Title: Plasmodium falciparum day-6 gametocytes: DPL deletion versus wild type (rows 1–300 of 601)

Gametocytes in cultured human red blood cells were compared on day 6 of development between wild type and parasites lacking PfDPL. PfDPL is a cryptochrome-like protein whose level is controlled by the GID/CTLH E3 ubiquitin ligase. The study links it to expression of male-specific proteins early in gametocyte development.

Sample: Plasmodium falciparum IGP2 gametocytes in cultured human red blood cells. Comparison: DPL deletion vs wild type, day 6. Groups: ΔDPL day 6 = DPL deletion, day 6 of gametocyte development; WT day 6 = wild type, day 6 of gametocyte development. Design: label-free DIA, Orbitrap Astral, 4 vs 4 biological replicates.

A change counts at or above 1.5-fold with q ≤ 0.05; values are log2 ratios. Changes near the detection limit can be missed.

Of 4658 proteins compared, 160 were higher and 441 lower in “ΔDPL day 6” than in “WT day 6”.

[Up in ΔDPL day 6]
- PF3D7_0530000 Uncharacterized protein  +2.9
- PF3D7_1252900 Plasmodium RESA N-terminal domain-containing protein  +2.0
- PF3D7_1040300 Rifin  +2.0
- PF3D7_1102800 Early transcribed membrane protein 11.2  +1.8
- PF3D7_1479200 Plasmodium RESA N-terminal domain-containing protein  +1.8
- PF3D7_0628000 6-pyruvoyltetrahydropterin synthase  +1.6
- PF3D7_1220000 Zinc finger protein, putative  +1.5
- PF3D7_1401400 Early transcribed membrane protein 14.1  +1.4
- PF3D7_1453100 Dynactin subunit 4  +1.4
- PF3D7_1302400 MARVEL domain-containing protein  +1.4
- PF3D7_1001500 Early transcribed membrane protein 10.1  +1.4
- PF3D7_0323800 Uncharacterized protein  +1.3
- PF3D7_0319800 Uncharacterized protein  +1.3
- PF3D7_1319900 Uncharacterized protein  +1.3
- PF3D7_1121400 WD repeat-containing protein, putative  +1.3
- PF3D7_1200200 Rifin  +1.3
- PF3D7_1407600 Uncharacterized protein  +1.2
- PF3D7_0515600 Uncharacterized protein  +1.2
- PF3D7_1467000 Magnesium transporter, putative  +1.2
- PF3D7_1346000 Dynactin subunit 2, putative  +1.2
- PF3D7_1037200 Uncharacterized protein  +1.2
- PF3D7_0731200 Uncharacterized protein  +1.2
- PF3D7_1340500 DIX domain-containing protein  +1.2
- PF3D7_1139500.1 AAA family ATPase, putative  +1.2
- PF3D7_0513700 Secreted ookinete protein, putative  +1.2
- PF3D7_1250100 Osmiophilic body protein G377  +1.2
- PF3D7_0825900 Uncharacterized protein  +1.2
- CSP Circumsporozoite protein  +1.2
- PF3D7_1461500 Meiotic nuclear division protein 1, putative  +1.2
- PF3D7_0522900 Zinc finger protein, putative  +1.2
- PF3D7_1238200 ADF-H domain-containing protein  +1.1
- PF3D7_1214800 Uncharacterized protein  +1.1
- PF3D7_0404000 Uncharacterized protein  +1.1
- ENO Enolase  +1.1
- PF3D7_1128300 ATP-dependent 6-phosphofructokinase  +1.1
- PF3D7_0611700 60S ribosomal protein L39  +1.1
- PF3D7_0219300 Uncharacterized protein  +1.1
- PF3D7_1118900 Uncharacterized protein  +1.1
- PFS47 Female gametocyte surface protein P47  +1.1
- PF3D7_1354000 Uncharacterized protein  +1.1
- PF3D7_1238400 Uncharacterized protein  +1.1
- MAL7P1.162 Dynein heavy chain-like protein 1  +1.1
- PF3D7_1479000 Acyl-CoA synthetase  +1.1
- PF3D7_0315700 Uncharacterized protein  +1.1
- PF3D7_0321300 Uncharacterized protein  +1.1
- PF3D7_0728200 Actin-like protein, putative  +1.1
- PF3D7_0828600 Folate transporter 1  +1.1
- PF3D7_1348000 Uncharacterized protein  +1.0
- PF3D7_0719200 non-specific serine/threonine protein kinase  +1.0
- PF3D7_1435300 glutamate synthase (NADH)  +1.0
- PF3D7_0723200 DUF8019 domain-containing protein  +1.0
- PF3D7_0216800 TMEM121 domain-containing protein, putative  +1.0
- PF3D7_1032200 Uncharacterized protein  +1.0
- PF3D7_0104700 Major facilitator superfamily-related transporter, putative  +1.0
- PF3D7_0202500 Early transcribed membrane protein 2  +1.0
- PF3D7_1338700 Uncharacterized protein  +1.0
- PF3D7_0103800 Actin-related protein  +1.0
- PF3D7_1218800 Secreted ookinete protein, putative  +1.0
- PF3D7_1317500 Uncharacterized protein  +1.0
- PF3D7_0215200 Uncharacterized protein  +1.0
- PF3D7_0805400 N-acetyltransferase, GNAT family, putative  +1.0
- PF3D7_0310300 Phosphoglycerate mutase, putative  +1.0
- PF3D7_0417000 Uncharacterized protein  +1.0
- PF3D7_1411000.2 Uncharacterized protein  +0.9
- PF3D7_0718800 Uncharacterized protein  +0.9
- PF3D7_0614900 Uncharacterized protein  +0.9
- PF3D7_0723500 Dynactin subunit 5  +0.9
- PF3D7_1313300 peptidylprolyl isomerase  +0.9
- PF3D7_0311400 Kinase-related protein PKRP, putative  +0.9
- PF3D7_1020300 Cytoplasmic dynein intermediate chain, putative  +0.9
- PF3D7_0806200 Dpy-19-like C-mannosyltransferase, putative  +0.9
- GCbeta Guanylate cyclase beta  +0.9
- PF3D7_1019200 Uncharacterized protein  +0.9
- PF3D7_0906400 Dynein intermediate light chain, putative  +0.9
- PF3D7_1115900 Palmitoyltransferase  +0.9
- PF3D7_0907200 GTPase-activating protein, putative  +0.9
- PF3D7_0206200 Pantothenate transporter  +0.9
- PF3D7_0513000 Uncharacterized protein  +0.9
- PF3D7_0703700 Uncharacterized protein  +0.9
- PF3D7_1106900 Uncharacterized protein  +0.9
- PF3D7_1328600 Uncharacterized protein  +0.8
- PF3D7_0531300 Uncharacterized protein  +0.8
- PF3D7_0531100 Uncharacterized protein  +0.8
- PF3D7_0630400 Uncharacterized protein  +0.8
- PF3D7_1426500 ABC transporter G family member 2  +0.8
- PF3D7_0202900 Palmitoyltransferase  +0.8
- PF3D7_0827700 Magnesium transporter, putative  +0.8
- PF3D7_1204100 Uncharacterized protein  +0.8
- PF3D7_1222600 AP2 domain transcription factor AP2-G  +0.8
- PF3D7_0604900 Uncharacterized protein  +0.8
- PF3D7_0517600 F-actin-capping protein subunit beta  +0.8
- PF3D7_0616600 Homologous recombination OB-fold protein OB-fold domain-containing protein  +0.8
- PF3D7_1102700 Early transcribed membrane protein 11.1  +0.8
- PF3D7_1416400 Uncharacterized protein  +0.8
- PF3D7_1404200 Uncharacterized protein  +0.8
- PF3D7_0517500 UTP-monosaccharide-1-phosphate uridylyltransferase  +0.8
- PF3D7_0216600 MtN3-like protein  +0.8
- PF3D7_0702600 Chitinase, truncated  +0.8
- PF3D7_0628500 Uncharacterized protein  +0.8
- PF3D7_1001100.1 Acyl-CoA binding protein, isoform 1, ACBP1  +0.8
- PF3D7_0909100 Uncharacterized protein  +0.8
- PF3D7_1011500 Uncharacterized protein  +0.8
- PF3D7_1111600 Endonuclease/exonuclease/phosphatase family protein, putative  +0.8
- PF3D7_1414700 ubiquitinyl hydrolase 1  +0.8
- PF3D7_0829500 Uncharacterized protein  +0.8
- PF3D7_0509500 ERCC4 domain-containing protein, putative  +0.7
- PF3D7_1215200 Peptidyl-prolyl cis-trans isomerase  +0.7
- PF3D7_1026300 Uncharacterized protein  +0.7
- PF3D7_1349000 Uncharacterized protein  +0.7
- PF3D7_1369100 Uncharacterized protein  +0.7
- PF3D7_1211300 DNA helicase  +0.7
- PF3D7_0528500 F-actin-capping protein subunit alpha  +0.7
- PF3D7_1403200 Uncharacterized protein  +0.7
- PF3D7_0219100 Saccharopine dehydrogenase, putative  +0.7
- PF3D7_1023300 Uncharacterized protein  +0.7
- PF3D7_1022500 Citrate synthase  +0.7
- PF3D7_0306400 Glycerol-3-phosphate dehydrogenase  +0.7
- PF3D7_0828000 Rhomboid-like protease  +0.7
- PF3D7_1324300 Uncharacterized protein  +0.7
- PF3D7_0514000 Tubulin--tyrosine ligase-like protein 9  +0.7
- PF3D7_1141800 EELM2 domain-containing protein, putative  +0.7
- PF3D7_1425700 Uncharacterized protein  +0.7
- PF3D7_1005200 Uncharacterized protein  +0.7
- PF3D7_0801900 Lysine-specific histone demethylase, putative  +0.7
- PDEdelta cGMP-specific 3',5'-cyclic phosphodiesterase delta  +0.7
- PF3D7_1359700 Uncharacterized protein  +0.7
- PF3D7_0219900 Uncharacterized protein  +0.7
- PF3D7_0909000 START domain-containing protein  +0.7
- PF3D7_1340800 Mitochondrial pyruvate carrier  +0.7
- PF3D7_0627200 Calmodulin  +0.6
- PF3D7_1251000 HSP20-like chaperone, putative  +0.6
- PF14_0013 Uncharacterized J domain-containing protein PF3D7_1401100  +0.6
- PF3D7_1461000 Checkpoint protein  +0.6
- PF3D7_1133700 FHA domain-containing protein, putative  +0.6
- PF3D7_1241400 RNA-binding protein, putative  +0.6
- PF3D7_0516100 Cation-transporting ATPase  +0.6
- PF3D7_1251100 Uncharacterized protein  +0.6
- rpl16 Apicoplast ribosomal protein L16  +0.6
- PF3D7_1221900 Uncharacterized protein  +0.6
- PF3D7_1226200 Uncharacterized protein  +0.6
- PF3D7_1236200 Vacuolar import/degradation Vid27 C-terminal domain-containing protein  +0.6
- PF3D7_1214000 Uncharacterized protein  +0.6
- PF3D7_0818600 BEM46-like protein, putative  +0.6
- PF3D7_0518700 mRNA-binding protein PUF1  +0.6
- PF3D7_1246900 RAC-beta serine/threonine protein kinase  +0.6

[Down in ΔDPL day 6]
- PF3D7_0513600 Deoxyribodipyrimidine photo-lyase  -4.0
- PF3D7_1204000 Uncharacterized protein  -3.4
- PF3D7_0605400 Calcium-binding protein, putative  -3.3
- PF3D7_1444200 Calmodulin  -3.3
- PF3D7_1147100 Dynein light chain, putative  -3.2
- PF3D7_0927500 Dynein light chain, putative  -3.2
- PF3D7_1007100 Roadblock/LC7 domain-containing protein, putative  -3.2
- PF3D7_1307400 Uncharacterized protein  -3.1
- PF3D7_0715100 c-Myc-binding protein, putative  -3.1
- PF3D7_0905300 Dynein heavy chain, putative  -3.1
- PF3D7_0204400 Dynein light chain, putative  -3.1
- PF3D7_1426400 MORN repeat-containing protein 5  -3.1
- PF3D7_1010400 MORN repeat protein, putative  -3.0
- PF3D7_1023100 Dynein heavy chain, putative  -3.0
- PF3D7_1127700 Uncharacterized protein  -3.0
- PF3D7_1112900 Uncharacterized protein  -3.0
- PF11_0240 Dynein heavy chain-like protein 2  -3.0
- PF3D7_1104600 Radial spoke head protein, putative  -3.0
- PF3D7_1228100 Leucine-rich repeat protein  -3.0
- PF3D7_0713100 Pfmc-2TM Maurer's cleft two transmembrane protein  -2.9
- PF3D7_1465600 Plasmepsin 8  -2.9
- PF3D7_1406500 WD repeat-containing protein 65, putative  -2.9
- PF3D7_1438800 OST-HTH associated domain protein, putative  -2.9
- PF3D7_0615500 Cyclin-dependent kinase 2 homolog  -2.9
- PF3D7_0923500 Cyclin-dependent kinases regulatory subunit  -2.9
- PF3D7_1413000 Myb-like domain-containing protein  -2.9
- PF3D7_1440600 Protein SOC3, putative  -2.9
- PF3D7_0305800 P-loop containing nucleoside triphosphate hydrolase, putative  -2.9
- PF3D7_1403500 Dynein light chain, putative  -2.8
- PF07_0014 Leucine-rich repeat and coiled-coil domain-containing protein PF3D7_0703800  -2.8
- PF3D7_1114000 Dynein light chain Tctex-type, putative  -2.8
- PF3D7_1416000 Uncharacterized protein  -2.8
- PFS230P Male gametocyte surface protein P230p  -2.8
- PF3D7_1023600 DUF4200 domain-containing protein  -2.8
- PF3D7_1016100 Uncharacterized protein  -2.8
- PF3D7_1018100 Uncharacterized protein  -2.8
- PF3D7_1107600 Uncharacterized protein  -2.7
- PF3D7_0922000 Dynein intermediate chain, putative  -2.7
- PF3D7_1014800 EF-hand domain-containing protein  -2.7
- PF3D7_0820600 Uncharacterized protein  -2.7
- MAL8P1.12 Uncharacterized protein MAL8P1.12  -2.7
- PF3D7_1235800 Uncharacterized protein  -2.6
- PF3D7_1325300 Uncharacterized protein  -2.6
- PF3D7_1235000 PIH1 domain-containing protein, putative  -2.6
- PF3D7_0609500 VWFA domain-containing protein  -2.6
- PF3D7_1448200 Condensin-2 complex subunit G2, putative  -2.6
- PF3D7_1462600 Uncharacterized protein  -2.6
- PF3D7_1146700 Kinesin-like protein  -2.6
- PF3D7_0714100 Cilia- and flagella-associated protein 91  -2.6
- tlp1 Thioredoxin-like protein  -2.6
- PF3D7_1141500 Uncharacterized protein  -2.6
- PF3D7_0523500 Dynein light chain Tctex-type, putative  -2.5
- PF3D7_0819800 Uncharacterized protein  -2.5
- PF3D7_1135600 Condensin-2 complex subunit D3, putative  -2.5
- PF3D7_1456400 Uncharacterized protein  -2.5
- PF3D7_1207800 Uncharacterized protein  -2.5
- PF3D7_1426300 Dynein intermediate chain, putative  -2.5
- PF3D7_1357300 Dynein light chain  -2.5
- PF3D7_0318400 Uncharacterized protein  -2.5
- PF3D7_0905600 Cilia- and flagella-associated protein 251  -2.5
- PF3D7_1403400 Dynein regulatory complex protein 1 C-terminal domain-containing protein  -2.4
- PF3D7_0205200 MORN repeat protein, putative  -2.4
- PF3D7_1227500 Protein SOC2, putative  -2.4
- PF3D7_0322600 G domain-containing protein  -2.4
- PF3D7_1025500 Uncharacterized protein  -2.4
- PF3D7_1104500 WD repeat-containing protein, putative  -2.4
- PF11_0213 Uncharacterized protein PF3D7_1120600  -2.4
- PF3D7_1212300 WD repeat-containing protein, putative  -2.4
- PF3D7_1425500 RIIa domain-containing protein  -2.4
- PF3D7_1348800 E1-E2 ATPase, putative  -2.4
- PF3D7_1464300 Uncharacterized protein  -2.4
- PF3D7_1466600 Enkurin domain-containing protein, putative  -2.4
- PF3D7_0418000 Uncharacterized protein  -2.4
- PF3D7_0419000 Uncharacterized protein  -2.3
- PF3D7_1146500 Leucine-rich repeat protein  -2.3
- PF3D7_0624900 GAS8-like protein, putative  -2.3
- PF3D7_1457800 Uncharacterized protein  -2.3
- PF3D7_0625900 Uncharacterized protein  -2.3
- PF3D7_1468300 Leucine-rich repeat-containing protein 51  -2.3
- PF3D7_0718000 Dynein heavy chain, putative  -2.3
- PF3D7_0307900 Uncharacterized protein  -2.3
- PF3D7_1122600 CFAP65-like ninth Ig-like domain-containing protein  -2.3
- PF3D7_1023700 Uncharacterized protein  -2.3
- PF3D7_1134900 Uncharacterized protein  -2.3
- PF3D7_0724500 Uncharacterized protein  -2.2
- PF3D7_1029900 Origin recognition complex subunit 3  -2.2
- PF3D7_0204000 Condensin-2 complex subunit H2, putative  -2.2
- PF3D7_0809700 RuvB-like helicase  -2.2
- PF3D7_0620600 Uncharacterized protein  -2.2
- PF3D7_1026400 Cell division cycle protein 20 homolog, putative  -2.2
- PF3D7_1137600 Uncharacterized protein  -2.2
- PF3D7_1137900 Uncharacterized protein  -2.2
- PF3D7_0626500 Uncharacterized protein  -2.2
- PF3D7_0521100 Uncharacterized protein  -2.2
- PF3D7_0822500 Dynein axonemal light chain 1  -2.2
- PF3D7_1462500 CH-like domain-containing protein  -2.2
- PF3D7_0408200 Uncharacterized protein  -2.2
- PF3D7_0421700 Uncharacterized protein  -2.2
- PF3D7_0931700 PIH1 domain-containing protein, putative  -2.2
- PF3D7_1038300 Leucine-rich repeat protein  -2.1
- PF3D7_1037800 Dynein intermediate chain, putative  -2.1
- PF3D7_1311100 Meiosis-specific nuclear structural protein 1  -2.1
- PF3D7_1408800 Uncharacterized protein  -2.1
- PF3D7_1347800 Leucine-rich repeat protein  -2.1
- PF3D7_1130800 Armadillo repeat protein PF16, putative  -2.1
- PF3D7_0605600 nucleoside-diphosphate kinase  -2.1
- PF3D7_1228300 non-specific serine/threonine protein kinase  -2.1
- PF3D7_0203600 Uncharacterized protein  -2.1
- PF3D7_1039700 Pfmc-2TM Maurer's cleft two transmembrane protein  -2.1
- PF3D7_1439200 Uncharacterized protein  -2.1
- PF3D7_0315300 Uncharacterized protein  -2.1
- PF3D7_1242400 GAS8-like protein, putative  -2.1
- PF3D7_0932900 Uncharacterized protein  -2.1
- PF3D7_1335500 DNA replication complex GINS protein, putative  -2.1
- PF3D7_1433200 Uncharacterized protein  -2.1
- PF3D7_1237300 Leucine-rich repeat protein  -2.1
- PF3D7_1319200 Uncharacterized protein  -2.1
- PF3D7_0714400 Calmodulin, putative  -2.1
- PF3D7_1465800 Dynein beta chain, putative  -2.0
- PF3D7_1229900.1 Dynein regulatory complex subunit 7 MORN domain-containing protein  -2.0
- PF3D7_0415200 Uncharacterized protein  -2.0
- PF3D7_0417600 Uncharacterized protein  -2.0
- PF3D7_1202300 Dynein heavy chain, putative  -2.0
- PF3D7_0114100 Pfmc-2TM Maurer's cleft two transmembrane protein  -2.0
- ORC1 Origin recognition complex subunit 1  -2.0
- PF11_0455 Coiled-coil domain-containing protein PF3D7_1144200  -2.0
- PF3D7_1348700 Cilia- and flagella-associated protein 52  -2.0
- PF3D7_1014200 Male gamete fusion factor HAP2, putative  -2.0
- PF3D7_1040200 Stevor  -1.9
- PF3D7_1215800 Radial spoke head protein 9 homolog  -1.9
- PF3D7_0700800 Pfmc-2TM Maurer's cleft two transmembrane protein  -1.9
- ORC5 Origin recognition complex subunit 5  -1.9
- PF3D7_1149900 Stevor  -1.9
- PF3D7_1420800 Dynein light chain, putative  -1.9
- PF3D7_0216900 Plasmodium RESA N-terminal domain-containing protein  -1.9
- PF3D7_1469900 Protein MGET  -1.9
- PF3D7_1314800 Ubiquitin-like protein, putative  -1.9
- PF3D7_1100800 Pfmc-2TM Maurer's cleft two transmembrane protein  -1.9
- PF3D7_1412200 MORN repeat protein  -1.9
- PF3D7_0607100 MYND-type zinc finger protein, putative  -1.8
- PF3D7_1137700 Calcium-binding protein, putative  -1.8
- PF3D7_0923700 Uncharacterized protein  -1.8
- PF3D7_1107900 Mechanosensitive ion channel protein, putative  -1.8
- PF3D7_0420500 Tyrosine-protein phosphatase domain-containing protein  -1.8
- PF3D7_0510000 Uncharacterized protein  -1.8
- PF3D7_0414500 RNA-binding protein, putative  -1.8

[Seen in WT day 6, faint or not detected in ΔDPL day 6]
- PF3D7_0729800 Dynein light chain, putative  4/4 replicates
- PF3D7_0627000 Uncharacterized protein  4/4 replicates
- PF3D7_0631900 Stevor  4/4 replicates
- PF3D7_1103900 RIIa domain-containing protein  4/4 replicates
- PF3D7_1000200 Rifin  4/4 replicates
- PF3D7_0728500 EF-hand domain-containing protein  4/4 replicates
- PF3D7_1010500 Ankyrin-repeat protein, putative  4/4 replicates
- PF3D7_1464800 Uncharacterized protein  4/4 replicates
- PF3D7_1029500 Uncharacterized protein  4/4 replicates

The deleted photolyase-like protein is among the most reduced, along with many male flagellar components (dynein heavy and light chains and a radial spoke protein) and MORN-repeat proteins. Several proteins exported to the host cell, such as early transcribed membrane proteins, RESA-domain proteins and two rifins, are higher in the deletion line, although another rifin, a stevor and a PfEMP1 are lower.